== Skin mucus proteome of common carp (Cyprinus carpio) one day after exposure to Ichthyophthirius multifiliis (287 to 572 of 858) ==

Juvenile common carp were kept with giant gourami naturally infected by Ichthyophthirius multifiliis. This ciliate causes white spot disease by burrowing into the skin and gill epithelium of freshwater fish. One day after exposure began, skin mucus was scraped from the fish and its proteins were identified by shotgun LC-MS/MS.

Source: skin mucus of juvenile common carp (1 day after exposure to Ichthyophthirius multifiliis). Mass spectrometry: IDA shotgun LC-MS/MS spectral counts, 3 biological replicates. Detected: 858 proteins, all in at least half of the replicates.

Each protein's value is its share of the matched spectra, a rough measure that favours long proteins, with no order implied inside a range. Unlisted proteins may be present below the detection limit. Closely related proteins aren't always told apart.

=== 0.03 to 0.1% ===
- A0A8C1GVT1 Alpha-1,4 glucan phosphorylase
- A0A8C1ITA0 Desmoplakin a
- A0A8C1JSW0 Microfibril-associated glycoprotein 4-like
- A0A8C1K8A6 Ribosomal protein L10
- A0A8C1LHL4 26S proteasome non-ATPase regulatory subunit 2
- A0A8C1QWD7 Lysozyme g
- A0A8C1SBS0 Nucleoside diphosphate kinase
- A0A8C1SRL3 Serpin B6
- A0A8C1T8B4 EMAP like 2
- A0A8C1TYD5 Malate dehydrogenase
- A0A8C1U275 Rho GDP-dissociation inhibitor 1
- A0A8C1UUT3 Stress-induced-phosphoprotein 1
- A0A8C1V068 Hemoglobin subunit beta-like
- A0A8C1V3Z7 Annexin
- A0A8C1VGF0 Filamin B
- A0A8C1VQZ5 aldehyde dehydrogenase (NAD(+))
- A0A8C1X7L6 lysozyme
- A0A8C1XSB4 Macrophage-capping protein
- A0A8C1Y4U0 Cold inducible RNA binding protein a
- A0A8C1YI34 Eukaryotic translation elongation factor 1 delta b (guanine nucleotide exchange protein)
- A0A8C1YI96 Eukaryotic translation elongation factor 2b
- A0A8C1ZC95 Uncharacterized protein
- A0A8C2DXW0 Proteasome subunit alpha type
- A0A8C2G3L9 Filamin A, alpha (actin binding protein 280)
- A0A8C2GJ24 Annexin
- A0A8C2GSW6 Calpain, small subunit 1 a
- A0A8C2H5A1 Epithelial chloride channel protein-like
- A0A8C2HWW3 2',3'-cyclic nucleotide 3' phosphodiesterase
- A0A8C2I2C3 Myosin-9
- A0A8C2ITR5 Peroxiredoxin-5
- A0A8C2K6K2 40S ribosomal protein S21
- A0A8C2PYC0 Large ribosomal subunit protein uL22
- A0A9Q9WZ39 Leukotriene A(4) hydrolase
- A0A9R1SM76 Uncharacterized protein
- aco2 Aconitate hydratase, mitochondrial
- capn2b calpain-2
- capn2l calpain-2
- cs Citrate synthase
- esyt1b Uncharacterized protein esyt1b
- evpla Envoplakin a
- fgg Fibrinogen gamma chain
- gars1 Glycine--tRNA ligase
- hba Hemoglobin subunit alpha
- hdlbpa Vigilin
- hnrnpa0b Heterogeneous nuclear ribonucleoprotein A0b
- itgb4 Integrin beta
- LOC109044838 Leukocyte elastase inhibitor
- LOC109045200 40S ribosomal protein S6
- LOC109047962 Proliferation-associated 2G4, b
- LOC109048690 Ubiquitin carboxyl-terminal hydrolase
- LOC109049234 Bryoporin-like isoform X1
- LOC109049945 Large ribosomal subunit protein P2
- LOC109051048 RRM domain-containing protein
- LOC109051935 Cell division control protein 42 homolog
- LOC109052003 Myeloperoxidase-like isoform X1
- LOC109052063 S-adenosylmethionine synthase
- LOC109054054 Major vault protein
- LOC109054318 RNA helicase
- LOC109055175 Proteasome subunit beta
- LOC109057370 ATP-citrate synthase
- LOC109057710 26S proteasome regulatory subunit 6A-B
- LOC109057883 Rab GDP dissociation inhibitor
- LOC109059497 LIM and SH3 domain protein 1
- LOC109060267 Progranulin-like
- LOC109061467 26S proteasome regulatory subunit 7
- LOC109062507 Guanine nucleotide binding protein (G protein), beta polypeptide 1b
- LOC109063000 Histone H2A.Z
- LOC109063078 Acidic leucine-rich nuclear phosphoprotein 32 family member
- LOC109064254 Nicotinamide phosphoribosyltransferase
- LOC109064365 Calpain 9
- LOC109065330 exodeoxyribonuclease III
- LOC109065739 F-actin-capping protein subunit alpha
- LOC109065971 Counting factor associated protein D-like isoform X1
- LOC109065986 Actin related protein 3
- LOC109067181 Cold inducible RNA binding protein b
- LOC109068245 EF-hand domain-containing protein D2-like
- LOC109070204 small monomeric GTPase
- LOC109071101 Vacuolar proton pump subunit B
- LOC109072057 Aminopeptidase
- LOC109072233 26S proteasome regulatory subunit 4
- LOC109073156 Fucolectin-like
- LOC109073897 5'-nucleotidase, cytosolic IB b
- LOC109073954 Adenylate kinase isoenzyme 1
- LOC109073971 Obg-like ATPase 1
- LOC109075447 Proteasome subunit beta
- LOC109075495 Endoplasmin
- LOC109076150 Plastin-2
- LOC109080082 N-acetylneuraminate-9-phosphate synthase
- LOC109080125 ELAV-like protein
- LOC109081208 Coatomer subunit alpha
- LOC109082048 Phosphatidylinositol transfer protein alpha isoform
- LOC109082255 D-3-phosphoglycerate dehydrogenase
- LOC109082325 Deoxynucleoside triphosphate triphosphohydrolase SAMHD1-like
- LOC109082446 Adenosylhomocysteinase
- LOC109084529 Mitogen-activated protein kinase
- LOC109086746 15-hydroxyprostaglandin dehydrogenase
- LOC109086920 Large ribosomal subunit protein eL6
- LOC109087633 Thioredoxin-dependent peroxide reductase, mitochondrial
- LOC109088346 Phosphoglycerate mutase
- LOC109090386 Moesin-like
- LOC109090572 Transcription factor BTF3
- LOC109090814 Nucleolysin TIAR
- LOC109092203 F-actin-capping protein subunit alpha
- LOC109092434 Proteasome subunit alpha type
- LOC109093190 Apolipoprotein A-Ib
- LOC109093353 Catenin (cadherin-associated protein), delta 1
- LOC109093458 14-3-3 protein epsilon
- LOC109094118 Coatomer subunit gamma
- LOC109099923 glutamate dehydrogenase
- LOC109100422 Serine/arginine-rich splicing factor 5
- LOC109100671 40S ribosomal protein S24
- LOC109100970 Non-selective voltage-gated ion channel VDAC2
- LOC109101027 Core histone macro-H2A
- LOC109101980 High mobility group protein B2
- LOC109102720 Small ribosomal subunit protein RACK1
- LOC109103880 Matrix metalloproteinase-9
- LOC109104053 DELTA-stichotoxin-Hcr4a-like
- LOC109104109 Tubulin beta chain
- LOC109104418 Serine/threonine-protein phosphatase
- LOC109104773 Cadherin-1
- LOC109107448 Actin-related protein 2
- LOC109108882 Uncharacterized protein LOC109108882
- LOC109109435 Sulfide:quinone oxidoreductase, mitochondrial
- LOC109110941 Large ribosomal subunit protein eL14
- LOC109111149 Annexin
- LOC109111980 Keratin, type I cytoskeletal 13-like
- LOC109112643 Protein disulfide-isomerase A6
- LOC109113719 Thymosin beta
- LOC109113850 6-phosphogluconate dehydrogenase, decarboxylating
- LOC122134006 GDP-mannose 4,6 dehydratase
- LOC122136528 Large ribosomal subunit protein uL14
- LOC122138039 26S proteasome non-ATPase regulatory subunit 7
- LOC122139425 Glutathione S-transferase omega
- LOC122139577 Glutamine amidotransferase-like class 1 domain-containing protein 3A, mitochondrial
- LOC122140166 Small ribosomal subunit protein uS9
- LOC122140808 S100/CaBP-9k-type calcium binding subdomain domain-containing protein
- LOC122141485 Deoxyribonuclease
- LOC122145669 Aspartate aminotransferase
- mthfd1b C-1-tetrahydrofolate synthase, cytoplasmic
- myl12.1 Myosin regulatory light chain 2, smooth muscle minor isoform-like
- phb Prohibitin
- pkp3a Plakophilin-3a
- prdx6 Peroxiredoxin-6
- psma1 Proteasome subunit alpha type-1
- psma5 Proteasome subunit alpha type
- rab1ba Ras-related protein Rab-1B
- rpl10a Ribosomal protein
- rpl27a Large ribosomal subunit protein uL15
- rplp1 Large ribosomal subunit protein P1
- rps11 Small ribosomal subunit protein uS17
- rps12 40S ribosomal protein S12
- rps15a Small ribosomal subunit protein uS8
- rps20 Small ribosomal subunit protein uS10
- tgm8 Protein-glutamine gamma-glutamyltransferase 2
- tpt1 Translationally-controlled tumor protein homolog
- ywhabl 14-3-3 protein beta/alpha-A-like
- zgc:162944 Glutamine amidotransferase-like class 1 domain-containing protein 3A, mitochondrial

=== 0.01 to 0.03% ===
- A0A8C1JHG0 40S ribosomal protein S15
- A0A8C1KC45 Caspase-6
- A0A8C1L4T5 Inositol polyphosphate 1-phosphatase
- A0A8C1LP69 Calpastatin
- A0A8C1MFC7 Si:dkey-65b12.6
- A0A8C1MSQ9 40S ribosomal protein S12
- A0A8C1MTR5 Si:ch211-166a6.5
- A0A8C1N7P9 protein-glutamine gamma-glutamyltransferase
- A0A8C1TDF6 Keratin 8
- A0A8C1TI09 40S ribosomal protein S7
- A0A8C2AS23 LIM zinc-binding domain-containing protein
- A0A8C2BMG3 Tripartite motif-containing protein 16-like
- A0A8C2BRL8 60S ribosomal protein L32
- A0A8C2C8S5 Complement component c3a, duplicate 5
- A0A8C2DXM6 Dolichyl-diphosphooligosaccharide--protein glycosyltransferase subunit 1
- A0A8C2FU14 Large ribosomal subunit protein uL5
- A0A8C2GW56 Macrophage-capping protein
- A0A8C2HUL6 Cullin-associated and neddylation-dissociated 1
- A0A8C2INZ6 Heterogeneous nuclear ribonucleoprotein A0, like
- A0A8C2JCD4 glutathione transferase
- A0A8C2JT28 Annexin
- akr1b1.2 aldose reductase
- anp32e Acidic leucine-rich nuclear phosphoprotein 32 family member
- B3GPN3 Serotransferrin
- camk2d1 calcium/calmodulin-dependent protein kinase
- CP9 Serine protease inhibitor
- eef1b2 Elongation factor 1-beta
- eprs1 Bifunctional glutamate/proline--tRNA ligase
- fgb Fibrinogen beta chain
- gart Trifunctional purine biosynthetic protein adenosine-3
- hspa4a Heat shock protein 4a
- LOC109046331 H/ACA ribonucleoprotein complex subunit DKC1
- LOC109047610 Serine/threonine-protein phosphatase
- LOC109048626 Plakophilin-1-like
- LOC109048733 Carcinoembryonic antigen-related cell adhesion molecule 1-like
- LOC109051161 Olfactomedin-4-like
- LOC109053446 26S proteasome regulatory subunit 8
- LOC109053674 Annexin A4-like
- LOC109054236 T-complex protein 1 subunit delta
- LOC109054845 Protein SET-like isoform X1
- LOC109056206 Hemoglobin subunit alpha
- LOC109056275 Cold-inducible RNA-binding protein-like
- LOC109057026 GTPase activating protein (SH3 domain) binding protein 1
- LOC109057098 26S proteasome non-ATPase regulatory subunit 1
- LOC109057469 RNA helicase
- LOC109058785 Septin 8a
- LOC109058948 Secretagogin
- LOC109060531 Lamin B2
- LOC109061201 Protein-glutamine gamma-glutamyltransferase K
- LOC109061284 Serine--tRNA ligase, cytoplasmic
- LOC109061570 Large ribosomal subunit protein eL22
- LOC109061846 Chloride intracellular channel protein
- LOC109063206 Annexin
- LOC109063244 Ras-related protein Rab-14
- LOC109063265 Gelsolin
- LOC109063744 Cystathionine gamma-lyase
- LOC109064045 SH3 domain-binding glutamic acid-rich-like protein 3
- LOC109065061 40S ribosomal protein S26
- LOC109069213 Adenylate cyclase-inhibiting G alpha protein
- LOC109070176 Aspartate--tRNA ligase, cytoplasmic
- LOC109070337 Plakophilin-3-like
- LOC109070501 Argininosuccinate synthase
- LOC109071874 Large ribosomal subunit protein uL29
- LOC109072136 Calcium-activated chloride channel regulator 3A-1-like
- LOC109072236 Apoptosis inhibitor 5-B-like
- LOC109073027 Protein S100
- LOC109073047 KH domain-containing, RNA-binding, signal transduction-associated protein 1
- LOC109073807 Mucin-5AC isoform X1
- LOC109073846 Pre-mRNA-processing factor 19
- LOC109075187 Keratin, type I cytoskeletal 18-like
- LOC109076688 26S proteasome non-ATPase regulatory subunit 11B
- LOC109077335 Keratin, type I cytoskeletal 18-like isoform X1
- LOC109079137 Myosin-9
- LOC109079782 Rho GDP dissociation inhibitor (GDI) gamma
- LOC109080249 Costars family protein ABRACL
- LOC109080520 rRNA 2'-O-methyltransferase fibrillarin
- LOC109081998 Large ribosomal subunit protein uL10
- LOC109082233 Eukaryotic translation initiation factor 3 subunit D
- LOC109084505 Calreticulin
- LOC109088790 60S ribosomal protein L13
- LOC109088996 Nucleolar protein 58
- LOC109090455 Ribosomal protein S6 kinase
- LOC109090659 N-acetylneuraminate-9-phosphate synthase
- LOC109090963 Serine/arginine-rich splicing factor 6-like
- LOC109091025 Proteasome subunit beta
- LOC109091123 Probable aminopeptidase NPEPL1
- LOC109091811 Myosin, heavy chain 11a, smooth muscle
- LOC109093037 Large ribosomal subunit protein uL6
- LOC109093632 Coatomer subunit beta'
- LOC109095995 Osteoclast-stimulating factor 1
- LOC109096645 IQ motif containing GTPase activating protein 1
- LOC109096800 ATP synthase peripheral stalk subunit OSCP, mitochondrial
- LOC109097668 T-complex protein 1 subunit theta
- LOC109098299 S-(hydroxymethyl)glutathione dehydrogenase
- LOC109099810 Proteasome subunit alpha type
- LOC109102716 Small ribosomal subunit protein RACK1
- LOC109103186 Calpain small subunit 1-like
- LOC109103447 Actinin, alpha 4
- LOC109104750 Small ribosomal subunit protein eS19
- LOC109105750 Myosin-10-like isoform X1
- LOC109105970 14-3-3 protein beta/alpha-B-like
- LOC109105987 14-3-3 protein beta/alpha-B
- LOC109106984 Glycine N-methyltransferase
- LOC109110143 Large ribosomal subunit protein eL33
- LOC109110484 small monomeric GTPase
- LOC122133961 Protein disulfide-isomerase A4
- LOC122136604 Caspase-6
- LOC122138274 glutamine--fructose-6-phosphate transaminase (isomerizing)
- LOC122138428 Aly/REF export factor
- LOC122140748 Small nuclear ribonucleoprotein Sm D1
- LOC122143676 Deoxynucleoside triphosphate triphosphohydrolase SAMHD1-like
- LOC122145370 RNA helicase
- LOC122146140 60 kDa heat shock protein, mitochondrial
- LOC122146641 Small ribosomal subunit protein uS12
- LOC122147424 Ribosomal protein L26
- MTAP S-methyl-5'-thioadenosine phosphorylase
- naca Nascent polypeptide-associated complex subunit alpha isoform X1
- nop56 Nucleolar protein 56
- psma2b Proteasome subunit alpha type
- psmd12 26S proteasome non-ATPase regulatory subunit 12
- rap1b Ras-related protein Rap-1b
- reep5 Receptor expression-enhancing protein
- rpl18 60S ribosomal protein L18
- rpl36 60S ribosomal protein L36
- sept7a Septin
- serbp1a SERPINE1 mRNA binding protein 1a isoform X1
- ttn.2 Titin
- txndc5 protein disulfide-isomerase
- zgc:171927 Ras-related protein ORAB-1